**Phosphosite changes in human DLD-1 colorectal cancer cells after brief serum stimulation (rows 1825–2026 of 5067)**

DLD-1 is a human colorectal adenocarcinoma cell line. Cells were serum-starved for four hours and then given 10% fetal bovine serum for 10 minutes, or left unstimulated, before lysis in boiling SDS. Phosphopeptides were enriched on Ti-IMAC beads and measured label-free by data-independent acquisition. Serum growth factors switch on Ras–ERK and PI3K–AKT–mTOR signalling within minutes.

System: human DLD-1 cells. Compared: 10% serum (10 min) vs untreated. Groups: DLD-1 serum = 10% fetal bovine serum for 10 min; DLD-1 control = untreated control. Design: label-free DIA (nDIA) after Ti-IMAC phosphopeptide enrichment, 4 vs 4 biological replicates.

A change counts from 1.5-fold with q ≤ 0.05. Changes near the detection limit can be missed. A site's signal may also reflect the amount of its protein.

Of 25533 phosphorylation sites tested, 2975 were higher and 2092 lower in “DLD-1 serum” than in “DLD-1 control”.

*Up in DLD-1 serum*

| Symbol | Site | Protein id | Protein name | Factor | Same direction in | q |
| --- | --- | --- | --- | --- | --- | --- |
| RPS6KA1 | S369 | Q15418 | Ribosomal protein S6 kinase alpha-1 | 6.5× | 4/4 | 0.006 |
| ANKRD11 | S1814 | Q6UB99 | Ankyrin repeat domain-containing protein 11 | 6.5× | 4/4 | 0.0003 |
| SRRM2 | T2125 | Q9UQ35 | Serine/arginine repetitive matrix protein 2 | 6.4× | 4/4 | 0.03 |
| PJA2 | S323 | O43164 | E3 ubiquitin-protein ligase Praja-2 | 6.4× | 4/4 | 0.0003 |
| WIZ | T1213 | O95785 | Protein Wiz | 6.4× | 4/4 | 0.0002 |
| RIN1 | S210 | Q13671 | Ras and Rab interactor 1 | 6.4× | 4/4 | 0.04 |
| METTL13 | S267 | Q8N6R0 | eEF1A lysine and N-terminal methyltransferase | 6.4× | 4/4 | 0.001 |
| URI1 | T492 | O94763 | Unconventional prefoldin RPB5 interactor 1 | 6.4× | 4/4 | 0.004 |
| MDC1 | S329 | Q14676 | Mediator of DNA damage checkpoint protein 1 | 6.4× | 4/4 | 0.01 |
| PIK3C2A | S329 | O00443 | Phosphatidylinositol 4-phosphate 3-kinase C2 domain-containing subunit alpha | 6.4× | 4/4 | 0.0001 |
| CEP44 | S331 | Q9C0F1 | Centrosomal protein of 44 kDa | 6.4× | 4/4 | 0.04 |
| EPB41L5 | S418 | Q9HCM4 | Band 4.1-like protein 5 | 6.4× | 4/4 | 0.0006 |
| CEP152 | T1620 | O94986 | Centrosomal protein of 152 kDa | 6.3× | 4/4 | 0.006 |
| RAF1 | S642 | P04049 | RAF proto-oncogene serine/threonine-protein kinase | 6.3× | 4/4 | 0.01 |
| PKP4 | S1016 | Q99569 | Plakophilin-4 | 6.3× | 4/4 | 0.02 |
| PSMD11 | S17 | O00231 | 26S proteasome non-ATPase regulatory subunit 11 | 6.3× | 4/4 | 0.01 |
| LMO7 | Y804 | Q8WWI1 | LIM domain only protein 7 | 6.3× | 4/4 | 0.03 |
| TACC1 | S276 | O75410 | Transforming acidic coiled-coil-containing protein 1 | 6.2× | 4/4 | 0.0001 |
| FRS2 | T499 | Q8WU20 | Fibroblast growth factor receptor substrate 2 | 6.2× | 4/4 | 0.03 |
| PHF2 | S1056 | O75151 | Lysine-specific demethylase PHF2 | 6.2× | 4/4 | 0.002 |
| PARPBP | T153 | Q9NWS1 | PCNA-interacting partner | 6.2× | 4/4 | 0.002 |
| DCP1A | S315 | Q9NPI6 | mRNA-decapping enzyme 1A | 6.2× | 4/4 | 0.004 |
| ADPRS | T64 | Q9NX46 | ADP-ribosylhydrolase ARH3 | 6.2× | 4/4 | 0.004 |
| ARHGAP5 | S1124 | Q13017 | Rho GTPase-activating protein 5 | 6.1× | 4/4 | 8e-06 |
| MAP2 | S788 | P11137 | Microtubule-associated protein 2 | 6.1× | 4/4 | 0.05 |
| RPS6KB1 | S447 | P23443 | Ribosomal protein S6 kinase beta-1 | 6.1× | 4/4 | 0.0005 |
| RECQL4 | S101 | O94761 | ATP-dependent DNA helicase Q4 | 6.1× | 4/4 | 0.0001 |
| KRT8 | S475 | P05787 | Keratin, type II cytoskeletal 8 | 6.1× | 4/4 | 5e-07 |
| HBP1 | S380 | O60381 | HMG box-containing protein 1 | 6.1× | 4/4 | 3e-05 |
| SYMPK | S494 | Q92797 | Symplekin | 6.1× | 4/4 | 1e-06 |
| MAP2 | S833 | P11137 | Microtubule-associated protein 2 | 6.1× | 4/4 | 0.004 |
| DCAF1 | S979 | Q9Y4B6 | DDB1- and CUL4-associated factor 1 | 6.1× | 4/4 | 0.0003 |
| AKAP13 | S2563 | Q12802 | A-kinase anchor protein 13 | 6× | 4/4 | 0.006 |
| DMTN | S105 | Q08495 | Dematin | 6× | 4/4 | 0.0003 |
| SOS1 | S1134 | Q07889 | Son of sevenless homolog 1 | 6× | 4/4 | 6e-06 |
| SUGP2 | T7 | Q8IX01 | SURP and G-patch domain-containing protein 2 | 6× | 4/4 | 0.02 |
| SH3D19 | S275 | Q5HYK7 | SH3 domain-containing protein 19 | 6× | 4/4 | 0.0004 |
| FRS2 | S327 | Q8WU20 | Fibroblast growth factor receptor substrate 2 | 6× | 4/4 | 0.001 |
| TAB1 | S378 | Q15750 | TGF-beta-activated kinase 1 and MAP3K7-binding protein 1 | 6× | 4/4 | 2e-05 |
| HERC2 | T3485 | O95714 | E3 ubiquitin-protein ligase HERC2 | 6× | 4/4 | 0.002 |
| MYO5B | S1642 | Q9ULV0 | Unconventional myosin-Vb | 6× | 4/4 | 0.005 |
| KMT2B | S2155 | Q9UMN6 | Histone-lysine N-methyltransferase 2B | 6× | 4/4 | 0.008 |
| TULP4 | S1343 | Q9NRJ4 | Tubby-related protein 4 | 6× | 4/4 | 0.01 |
| PAPOLG | S684 | Q9BWT3 | Poly(A) polymerase gamma | 6× | 4/4 | 1e-06 |
| PRRC2B | S1153 | Q5JSZ5 | Protein PRRC2B | 6× | 4/4 | 0.0004 |
| NHSL3 | S979 | Q9P206 | NHS-like protein 3 | 6× | 4/4 | 0.006 |
| TP73 | S412 | O15350 | Tumor protein p73 | 5.9× | 4/4 | 0.002 |
| KDM3B | T1307 | Q7LBC6 | Lysine-specific demethylase 3B | 5.9× | 4/4 | 0.01 |
| NEO1 | S1272 | Q92859 | Neogenin | 5.9× | 4/4 | 0.004 |
| PALLD | S893 | Q8WX93 | Palladin | 5.9× | 4/4 | 0.002 |
| ARHGAP17 | Y701 | Q68EM7 | Rho GTPase-activating protein 17 | 5.9× | 4/4 | 0.009 |
| CRTC2 | S136 | Q53ET0 | CREB-regulated transcription coactivator 2 | 5.9× | 4/4 | 0.0004 |
| OCLN | S8 | Q16625 | Occludin | 5.9× | 4/4 | 0.01 |
| PPP6R2 | S877 | O75170 | Serine/threonine-protein phosphatase 6 regulatory subunit 2 | 5.9× | 4/4 | 0.002 |
| MORC3 | S514 | Q14149 | MORC family CW-type zinc finger protein 3 | 5.9× | 4/4 | 0.0005 |
| FANCM | S1322 | Q8IYD8 | Fanconi anemia group M protein | 5.9× | 4/4 | 0.001 |
| PRKCD | S130 | Q05655 | Protein kinase C delta type | 5.9× | 4/4 | 0.006 |
| ZFC3H1 | S352 | O60293 | Zinc finger C3H1 domain-containing protein | 5.9× | 4/4 | 7e-05 |
| HOXA11 | T189 | P31270 | Homeobox protein Hox-A11 | 5.9× | 4/4 | 0.009 |
| TMEM51 | T234 | Q9NW97 | Transmembrane protein 51 | 5.9× | 4/4 | 5e-06 |
| CDKN2AIP | S131 | Q9NXV6 | CDKN2A-interacting protein | 5.9× | 4/4 | 0.0009 |
| DMXL2 | S2399 | Q8TDJ6 | DmX-like protein 2 | 5.9× | 4/4 | 2e-05 |
| NHSL3 | S971 | Q9P206 | NHS-like protein 3 | 5.8× | 4/4 | 0.007 |
| CTDSPL2 | S28 | Q05D32 | CTD small phosphatase-like protein 2 | 5.8× | 4/4 | 2e-06 |
| LINS1 | S591 | Q8NG48 | Protein Lines homolog 1 | 5.8× | 4/4 | 0.02 |
| N4BP2 | T1473 | Q86UW6 | NEDD4-binding protein 2 | 5.8× | 4/4 | 0.05 |
| ATL2 | S24 | Q8NHH9 | Atlastin-2 | 5.8× | 4/4 | 0.04 |
| CSTF2 | S310 | P33240 | Cleavage stimulation factor subunit 2 | 5.8× | 4/4 | 0.02 |
| MAST2 | S209 | Q6P0Q8 | Microtubule-associated serine/threonine-protein kinase 2 | 5.8× | 4/4 | 1e-05 |
| NCOR2 | S943 | Q9Y618 | Nuclear receptor corepressor 2 | 5.8× | 4/4 | 0.01 |
| SRP72 | S443 | O76094 | Signal recognition particle subunit SRP72 | 5.8× | 4/4 | 0.007 |
| DSP | S104 | P15924 | Desmoplakin | 5.8× | 4/4 | 0.02 |
| BCL2L11 | S77 | O43521 | Bcl-2-like protein 11 | 5.7× | 4/4 | 7e-05 |
| AKAP10 | S189 | O43572 | A-kinase anchor protein 10, mitochondrial | 5.7× | 4/4 | 0.04 |
| ADGRE5 | S831 | P48960 | Adhesion G protein-coupled receptor E5 | 5.7× | 4/4 | 2e-06 |
| DAB2 | S227 | P98082 | Disabled homolog 2 | 5.7× | 4/4 | 0.002 |
| KMT2D | T3197 | O14686 | Histone-lysine N-methyltransferase 2D | 5.7× | 4/4 | 0.001 |
| LUZP1 | S512 | Q86V48 | Leucine zipper protein 1 | 5.7× | 4/4 | 0.004 |
| SIPA1L3 | S97 | O60292 | Signal-induced proliferation-associated 1-like protein 3 | 5.7× | 4/4 | 0.003 |
| ARHGAP12 | S451 | Q8IWW6 | Rho GTPase-activating protein 12 | 5.7× | 4/4 | 0.001 |
| ARHGEF11 | T1462 | O15085 | Rho guanine nucleotide exchange factor 11 | 5.7× | 4/4 | 4e-05 |
| AMMECR1L | S87 | Q6DCA0 | AMMECR1-like protein | 5.7× | 4/4 | 0.05 |
| POLA1 | S195 | P09884 | DNA polymerase alpha catalytic subunit | 5.7× | 4/4 | 0.03 |
| CAMSAP3 | S498 | Q9P1Y5 | Calmodulin-regulated spectrin-associated protein 3 | 5.7× | 4/4 | 0.004 |
| NUP50 | S221 | Q9UKX7 | Nuclear pore complex protein Nup50 | 5.7× | 4/4 | 5e-07 |
| PYGO2 | S48 | Q9BRQ0 | Pygopus homolog 2 | 5.7× | 4/4 | 4e-06 |
| LIMCH1 | S875 | Q9UPQ0 | LIM and calponin homology domains-containing protein 1 | 5.7× | 4/4 | 6e-06 |
| DCP1A | S319 | Q9NPI6 | mRNA-decapping enzyme 1A | 5.6× | 4/4 | 0.002 |
| SENP3 | Y24 | Q9H4L4 | Sentrin-specific protease 3 | 5.6× | 4/4 | 0.04 |
| ERBB2 | T701 | P04626 | Receptor tyrosine-protein kinase erbB-2 | 5.6× | 4/4 | 5e-06 |
| DDX20 | S500 | Q9UHI6 | Probable ATP-dependent RNA helicase DDX20 | 5.6× | 4/4 | 2e-05 |
| TOR1AIP1 | T294 | Q5JTV8 | Torsin-1A-interacting protein 1 | 5.6× | 4/4 | 0.004 |
| RPS6KC1 | S560 | Q96S38 | Ribosomal protein S6 kinase delta-1 | 5.6× | 4/4 | 0.009 |
| NHSL3 | S832 | Q9P206 | NHS-like protein 3 | 5.6× | 4/4 | 6e-05 |
| PCM1 | S1335 | Q15154 | Pericentriolar material 1 protein | 5.6× | 4/4 | 0.005 |
| HDAC7 | S464 | Q8WUI4 | Histone deacetylase 7 | 5.6× | 4/4 | 0.0001 |
| RELB | S573 | Q01201 | Transcription factor RelB | 5.6× | 4/4 | 4e-06 |
| AKAP13 | S1363 | Q12802 | A-kinase anchor protein 13 | 5.6× | 4/4 | 0.0008 |
| RAB11FIP5 | S395 | Q9BXF6 | Rab11 family-interacting protein 5 | 5.6× | 4/4 | 0.0003 |
| VAMP3 | S44 | Q15836 | Vesicle-associated membrane protein 3 | 5.6× | 4/4 | 1e-05 |
| ARHGAP42 | S683 | A6NI28 | Rho GTPase-activating protein 42 | 5.6× | 4/4 | 0.03 |

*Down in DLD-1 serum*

| Symbol | Site | Protein id | Description | Factor | Same direction in | q |
| --- | --- | --- | --- | --- | --- | --- |
| MAP1S | S547 | Q66K74 | Microtubule-associated protein 1S | 3.4× | 4/4 | 0.0002 |
| NEK7 | S195 | Q8TDX7 | Serine/threonine-protein kinase Nek7 | 3.4× | 4/4 | 0.04 |
| GPR39 | S421 | O43194 | G-protein coupled receptor 39 | 3.4× | 4/4 | 0.02 |
| RAP1GAP2 | S609 | Q684P5 | Rap1 GTPase-activating protein 2 | 3.4× | 4/4 | 0.006 |
| TRAK2 | S420 | O60296 | Trafficking kinesin-binding protein 2 | 3.4× | 4/4 | 0.02 |
| EEA1 | S359 | Q15075 | Early endosome antigen 1 | 3.4× | 4/4 | 0.04 |
| ARHGEF17 | S914 | Q96PE2 | Rho guanine nucleotide exchange factor 17 | 3.4× | 4/4 | 7e-06 |
| FOSL1 | S265 | P15407 | Fos-related antigen 1 | 3.4× | 4/4 | 0.01 |
| SNTA1 | S189 | Q13424 | Alpha-1-syntrophin | 3.4× | 4/4 | 0.004 |
| EXPH5 | S1349 | Q8NEV8 | Exophilin-5 | 3.4× | 4/4 | 0.03 |
| PTPRF | S1310 | P10586 | Receptor-type tyrosine-protein phosphatase F | 3.4× | 4/4 | 0.009 |
| MAP1B | S1793 | P46821 | Microtubule-associated protein 1B | 3.4× | 4/4 | 0.002 |
| DOCK11 | T1352 | Q5JSL3 | Dedicator of cytokinesis protein 11 | 3.4× | 4/4 | 0.04 |
| ZFYVE9 | S562 | O95405 | Zinc finger FYVE domain-containing protein 9 | 3.3× | 4/4 | 0.03 |
| SRGAP1 | S932 | Q7Z6B7 | SLIT-ROBO Rho GTPase-activating protein 1 | 3.3× | 4/4 | 0.0009 |
| CAMKK1 | Y91 | Q8N5S9 | Calcium/calmodulin-dependent protein kinase kinase 1 | 3.3× | 4/4 | 0.02 |
| OSBPL10 | S201 | Q9BXB5 | Oxysterol-binding protein-related protein 10 | 3.3× | 4/4 | 0.0003 |
| TBC1D1 | T505 | Q86TI0 | TBC1 domain family member 1 | 3.3× | 4/4 | 0.003 |
| NHSL3 | T531 | Q9P206 | NHS-like protein 3 | 3.3× | 4/4 | 0.03 |
| RASAL2 | S758 | Q9UJF2 | Ras GTPase-activating protein nGAP | 3.3× | 4/4 | 0.0004 |
| YEATS2 | S118 | Q9ULM3 | YEATS domain-containing protein 2 | 3.3× | 4/4 | 0.02 |
| MYO1B | T793 | O43795 | Unconventional myosin-Ib | 3.3× | 4/4 | 0.03 |
| GAB1 | S253 | Q13480 | GRB2-associated-binding protein 1 | 3.3× | 4/4 | 0.001 |
| SRRM2 | S952 | Q9UQ35 | Serine/arginine repetitive matrix protein 2 | 3.3× | 4/4 | 0.02 |
| SRRM2 | S954 | Q9UQ35 | Serine/arginine repetitive matrix protein 2 | 3.3× | 4/4 | 0.02 |
| NCDN | S2 | Q9UBB6 | Neurochondrin | 3.3× | 4/4 | 0.008 |
| ARHGAP32 | S1401 | A7KAX9 | Rho GTPase-activating protein 32 | 3.3× | 4/4 | 0.03 |
| RAB21 | T58 | Q9UL25 | Ras-related protein Rab-21 | 3.3× | 4/4 | 0.02 |
| CAAP1 | S217 | Q9H8G2 | Caspase activity and apoptosis inhibitor 1 | 3.3× | 4/4 | 0.02 |
| IQCB1 | S369 | Q15051 | IQ calmodulin-binding motif-containing protein 1 | 3.3× | 4/4 | 0.01 |
| ORC1 | S273 | Q13415 | Origin recognition complex subunit 1 | 3.3× | 4/4 | 0.02 |
| FAM135A | T649 | Q9P2D6 | Protein FAM135A | 3.3× | 4/4 | 0.01 |
| ILDR2 | S410 | Q71H61 | Immunoglobulin-like domain-containing receptor 2 | 3.3× | 4/4 | 0.01 |
| ARHGEF7 | S176 | Q14155 | Rho guanine nucleotide exchange factor 7 | 3.3× | 4/4 | 0.03 |
| PDE4DIP | T741 | Q5VU43 | Myomegalin | 3.3× | 4/4 | 0.01 |
| C2CD4C | S273 | Q8TF44 | C2 calcium-dependent domain-containing protein 4C | 3.3× | 4/4 | 0.007 |
| MCRS1 | S85 | Q96EZ8 | Microspherule protein 1 | 3.2× | 4/4 | 0.04 |
| RNFT2 | S39 | Q96EX2 | E3 ubiquitin-protein ligase RNFT2 | 3.2× | 4/4 | 0.04 |
| CAMSAP1 | S431 | Q5T5Y3 | Calmodulin-regulated spectrin-associated protein 1 | 3.2× | 4/4 | 0.01 |
| NF1 | S879 | P21359 | Neurofibromin | 3.2× | 4/4 | 0.02 |
| ARID1A | S730 | O14497 | AT-rich interactive domain-containing protein 1A | 3.2× | 4/4 | 0.04 |
| ARHGAP29 | S21 | Q52LW3 | Rho GTPase-activating protein 29 | 3.2× | 4/4 | 0.007 |
| STX6 | S2 | O43752 | Syntaxin-6 | 3.2× | 4/4 | 0.001 |
| FAM171B | S700 | Q6P995 | Protein FAM171B | 3.2× | 4/4 | 0.008 |
| SRGAP1 | S917 | Q7Z6B7 | SLIT-ROBO Rho GTPase-activating protein 1 | 3.2× | 4/4 | 0.01 |
| MINK1 | S563 | Q8N4C8 | Misshapen-like kinase 1 | 3.2× | 4/4 | 0.04 |
| RREB1 | S1140 | Q92766 | Ras-responsive element-binding protein 1 | 3.2× | 4/4 | 0.05 |
| MYO18A | S132 | Q92614 | Unconventional myosin-XVIIIa | 3.2× | 4/4 | 0.03 |
| PRKCA | Y504 | P17252 | Protein kinase C alpha type | 3.2× | 4/4 | 0.003 |
| PPFIBP2 | S454 | Q8ND30 | Liprin-beta-2 | 3.2× | 4/4 | 0.03 |
| ULK1 | S403 | O75385 | Serine/threonine-protein kinase ULK1 | 3.2× | 4/4 | 0.02 |
| XPO4 | S587 | Q9C0E2 | Exportin-4 | 3.2× | 4/4 | 0.04 |
| INCENP | S798 | Q9NQS7 | Inner centromere protein | 3.2× | 4/4 | 0.02 |
| NUP153 | S687 | P49790 | Nuclear pore complex protein Nup153 | 3.2× | 4/4 | 0.02 |
| NUAK2 | S573 | Q9H093 | NUAK family SNF1-like kinase 2 | 3.2× | 4/4 | 0.004 |
| TMCC3 | S242 | Q9ULS5 | Transmembrane and coiled-coil domain protein 3 | 3.2× | 4/4 | 0.007 |
| CAMSAP3 | S1070 | Q9P1Y5 | Calmodulin-regulated spectrin-associated protein 3 | 3.2× | 4/4 | 0.0009 |
| MYO1C | S1041 | O00159 | Unconventional myosin-Ic | 3.1× | 4/4 | 0.05 |
| HASPIN | T112 | Q8TF76 | Serine/threonine-protein kinase haspin | 3.1× | 4/4 | 0.03 |
| MYO9A | S2425 | B2RTY4 | Unconventional myosin-IXa | 3.1× | 4/4 | 0.0002 |
| WDHD1 | S958 | O75717 | WD repeat and HMG-box DNA-binding protein 1 | 3.1× | 4/4 | 0.03 |
| IFNGR1 | S387 | P15260 | Interferon gamma receptor 1 | 3.1× | 4/4 | 0.03 |
| PABIR2 | S245 | Q7Z309 | PABIR family member 2 | 3.1× | 4/4 | 0.004 |
| LIMA1 | S362 | Q9UHB6 | LIM domain and actin-binding protein 1 | 3.1× | 4/4 | 0.03 |
| CCT7 | T4 | Q99832 | T-complex protein 1 subunit eta | 3.1× | 4/4 | 0.02 |
| CCDC88C | S452 | Q9P219 | Protein Daple | 3.1× | 4/4 | 0.03 |
| PRR36 | S173 | Q9H6K5 | Proline-rich protein 36 | 3.1× | 4/4 | 0.008 |
| ARHGEF2 | Y894 | Q92974 | Rho guanine nucleotide exchange factor 2 | 3.1× | 4/4 | 0.02 |
| PRR36 | S221 | Q9H6K5 | Proline-rich protein 36 | 3.1× | 4/4 | 0.002 |
| HECA | S268 | Q9UBI9 | Headcase protein homolog | 3.1× | 4/4 | 0.03 |
| BARD1 | S363 | Q99728 | BRCA1-associated RING domain protein 1 | 3.1× | 4/4 | 0.04 |
| CDK12 | S681 | Q9NYV4 | Cyclin-dependent kinase 12 | 3.1× | 4/4 | 1e-05 |
| DOP1B | S1169 | Q9Y3R5 | Protein DOP1B | 3.1× | 4/4 | 0.0006 |
| PARG | S375 | Q86W56 | Poly(ADP-ribose) glycohydrolase | 3.1× | 4/4 | 0.008 |
| NUP133 | S1021 | Q8WUM0 | Nuclear pore complex protein Nup133 | 3.1× | 4/4 | 0.03 |
| SENP3 | T176 | Q9H4L4 | Sentrin-specific protease 3 | 3.1× | 4/4 | 0.02 |
| PRR5 | S14 | P85299 | Proline-rich protein 5 | 3.1× | 4/4 | 0.002 |
| TRAK2 | S889 | O60296 | Trafficking kinesin-binding protein 2 | 3× | 4/4 | 0.002 |
| KTN1 | T153 | Q86UP2 | Kinectin | 3× | 4/4 | 0.03 |
| DDHD2 | S593 | O94830 | Triacylglycerol hydrolase DDHD2 | 3× | 4/4 | 0.01 |
| USP43 | S969 | Q70EL4 | Ubiquitin carboxyl-terminal hydrolase 43 | 3× | 4/4 | 0.03 |
| NCKIPSD | S147 | Q9NZQ3 | NCK-interacting protein with SH3 domain | 3× | 4/4 | 0.005 |
| ENAH | S531 | Q8N8S7 | Protein enabled homolog | 3× | 4/4 | 0.04 |
| PPFIBP2 | S414 | Q8ND30 | Liprin-beta-2 | 3× | 4/4 | 0.004 |
| PLEKHG3 | S1000 | A1L390 | Pleckstrin homology domain-containing family G member 3 | 3× | 4/4 | 0.0001 |
| PAN3 | Y369 | Q58A45 | PAN2-PAN3 deadenylation complex subunit PAN3 | 3× | 4/4 | 0.04 |
| KIAA0753 | S672 | Q2KHM9 | Protein moonraker | 3× | 4/4 | 0.04 |
| RER1 | S2 | O15258 | Protein RER1 | 3× | 4/4 | 0.01 |
| ZYX | S15 | Q15942 | Zyxin | 3× | 4/4 | 0.001 |
| TNRC6B | S1067 | Q9UPQ9 | Trinucleotide repeat-containing gene 6B protein | 3× | 4/4 | 0.006 |
| EIF4ENIF1 | T769 | Q9NRA8 | Eukaryotic translation initiation factor 4E transporter | 3× | 4/4 | 0.0004 |
| DVL1 | S51 | O14640 | Segment polarity protein dishevelled homolog DVL-1 | 3× | 4/4 | 0.007 |
| TJP2 | S702 | Q9UDY2 | Tight junction protein 2 | 3× | 4/4 | 0.004 |
| MEX3D | T510 | Q86XN8 | RNA-binding protein MEX3D | 3× | 4/4 | 0.001 |
| MEX3D | S514 | Q86XN8 | RNA-binding protein MEX3D | 3× | 4/4 | 0.001 |
| SAPCD2 | S157 | Q86UD0 | Suppressor APC domain-containing protein 2 | 3× | 4/4 | 0.04 |
| SH3KBP1 | S436 | Q96B97 | SH3 domain-containing kinase-binding protein 1 | 3× | 4/4 | 0.03 |
| NHSL3 | S327 | Q9P206 | NHS-like protein 3 | 3× | 4/4 | 0.006 |
| KAT6B | S445 | Q8WYB5 | Histone acetyltransferase KAT6B | 3× | 4/4 | 0.002 |
| FLNA | S481 | P21333 | Filamin-A | 3× | 4/4 | 0.01 |
| PLEKHO2 | S390 | Q8TD55 | Pleckstrin homology domain-containing family O member 2 | 3× | 4/4 | 0.001 |